Title: Staphylococcus aureus Putative long chain fatty acid-CoA ligase VraA (fadE)

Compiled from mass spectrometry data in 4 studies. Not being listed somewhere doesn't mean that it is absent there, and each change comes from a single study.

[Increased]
Stk1 (pknB) disruption vs control sdrE disruption — Staphylococcus aureus USA300 JE2 transposon mutants grown overnight in Todd Hewitt broth — 1.9-fold (n=4)
6 µM L15 (5 h) vs DMSO — Staphylococcus aureus USA300 Lac (JE2) cells — 13-fold (n=4)
6 h vs 3 h of growth — cells of Staphylococcus aureus USA300 LAC grown in TSB — 9-fold (n=4)
16 h vs 3 h of growth — cells of Staphylococcus aureus USA300 LAC grown in TSB — 21-fold (n=4)
growth in milk vs growth on BHI — Staphylococcus aureus JE2 (MRSA) cultures grown on agar — quantified only in Milk (n=5)
growth in milk vs growth on bovine serum — Staphylococcus aureus JE2 (MRSA) cultures grown on agar — quantified only in Milk (n=5)